Oryza sativa Os07g0468100 (Glutathione S-transferase)

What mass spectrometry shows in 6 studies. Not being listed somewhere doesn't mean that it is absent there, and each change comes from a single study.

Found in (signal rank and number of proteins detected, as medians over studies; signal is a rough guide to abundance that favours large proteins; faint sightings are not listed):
• leaf; no. 1400 of 7500 (5 studies, 600 to 4200)
• seedling; no. 1900 of 4200 (1 study)
• seed; no. 2500 of 6000 (1 study)

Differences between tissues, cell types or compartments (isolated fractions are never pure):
• seed vs leaf [Oryza sativa]: 1.9x higher (n=3)